PA5518 – Probable potassium efflux transporter, Pseudomonas aeruginosa [Q9HT55]

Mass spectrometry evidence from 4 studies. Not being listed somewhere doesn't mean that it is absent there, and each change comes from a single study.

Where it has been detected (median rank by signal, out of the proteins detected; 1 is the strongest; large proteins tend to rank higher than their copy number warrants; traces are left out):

- cultured cells (Pseudomonas aeruginosa with Pseudomonas phage WCHPA-P1); #710 of 3400 (1 study)
- cultured cells; #1700 of 3300 (3 studies, 650 to 1800)
- cultured cells (Pseudomonas aeruginosa with Pseudomonas phage phiKZ); #1800 of 3300 (1 study)

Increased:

- carbenicillin (4 h) vs untreated 4 h control — Pseudomonas aeruginosa clinical isolate LESB58 grown in cation-adjusted Mueller-Hinton broth — 2x (n=4)